**tRNA (guanosine(18)-2'-O)-methyltransferase (trmH), Escherichia coli**

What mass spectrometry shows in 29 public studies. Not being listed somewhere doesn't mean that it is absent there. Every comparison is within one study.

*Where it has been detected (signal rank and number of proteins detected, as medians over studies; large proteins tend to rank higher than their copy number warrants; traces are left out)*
- cultured cells	no. 1200 of 2100 (24 studies, middle half 1100 to 1400)
- cultured cells (Escherichia coli with Escherichia virus T7)	no. 1600 of 2700 (1 study)
- cultured cells (Escherichia coli with Escherichia phage hildybeyeler)	no. 1600 of 2400 (1 study)
- biofilm	no. 1600 of 2400 (1 study)

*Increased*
- relA spoT double mutant vs wild type, in Escherichia coli MG1655 cultures grown to mid-log phase: 14-fold (n=3)
- 5x rnpA49 amplification vs rnpA49 parent, both at 30 C, in Escherichia coli K-12 MG1655 cultures: 1.5-fold (n=2)
- 5x rnpA49 amplification vs rnpA49 parent, both at 40 C, in Escherichia coli K-12 MG1655 cultures: 1.8-fold (n=2)
- 2,2'-dipyridyl (iron chelation) vs no chelator, in tusA deletion, in Escherichia coli BW25113 cells grown anaerobically in LB with nitrate: quantified only in ΔtusA + dipyridyl (n=3)
- corramycin (0.125x MIC) vs DMSO, in Escherichia coli ATCC 25922 cells grown in LB to early stationary phase: 1.5-fold (n=4)

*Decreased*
- rpoB H526Y mutant vs wild type, in Escherichia coli MG1655 cultures grown to mid-log phase: 2.1-fold (n=3)